== Pseudomonas aeruginosa PA2251 XRE family transcriptional regulator [Q9I1L8] ==

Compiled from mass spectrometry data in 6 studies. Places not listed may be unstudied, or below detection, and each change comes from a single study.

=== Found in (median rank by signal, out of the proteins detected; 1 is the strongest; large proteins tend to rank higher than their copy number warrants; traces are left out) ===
cultured cells (Pseudomonas aeruginosa with Pseudomonas phage WCHPA-P1); #2100 of 3400 (1 study)
cultured cells (Pseudomonas aeruginosa with Pseudomonas phage phiKZ); #2000 of 3000 (2 studies, 1900 to 2000)
cultured cells; #2400 of 3800 (3 studies, 1900 to 2600)

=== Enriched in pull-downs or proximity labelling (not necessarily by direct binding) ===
heme probe IW02 vs DMSO, in probe-labelled, biotin-enriched proteins from Pseudomonas aeruginosa PAO1 cells: 2.1× (n=4)